GTP-binding protein (CTHT_0032610) in Chaetomium thermophilum [G0S584]

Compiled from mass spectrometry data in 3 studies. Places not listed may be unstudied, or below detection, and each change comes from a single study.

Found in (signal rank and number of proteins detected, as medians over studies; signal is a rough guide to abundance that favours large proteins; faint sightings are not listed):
• cultured cells  rank 240 of 5000 (1 study)
• mycelium  rank 750 of 3700 (1 study)

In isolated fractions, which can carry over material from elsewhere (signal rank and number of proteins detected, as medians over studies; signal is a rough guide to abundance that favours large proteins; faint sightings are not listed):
• cultured cells, high-molecular-weight SEC fractions  rank 500 of 3000 (1 study)